Equus caballus EIF3J Eukaryotic translation initiation factor 3 subunit J [A0A9L0RMK0]

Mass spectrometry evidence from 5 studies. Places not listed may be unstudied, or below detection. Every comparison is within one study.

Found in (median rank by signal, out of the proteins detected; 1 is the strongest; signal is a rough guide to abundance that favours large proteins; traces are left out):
- myofibroblasts  rank 920 of 3200 (1 study)
- superficial digital flexor tendon  rank 1200 of 4600 (1 study)
- endometrium  rank 800 of 2000 (1 study)
- right atrium  rank 1600 of 4800 (1 study)
- left atrium  rank 1600 of 4500 (1 study)
- right ventricle  rank 1600 of 4600 (1 study)
- common digital extensor tendon  rank 1500 of 3800 (1 study)
- deep digital flexor tendon  rank 1500 of 3900 (1 study)
- left ventricle  rank 1700 of 4500 (1 study)
- articular cartilage  rank 1500 of 3000 (1 study)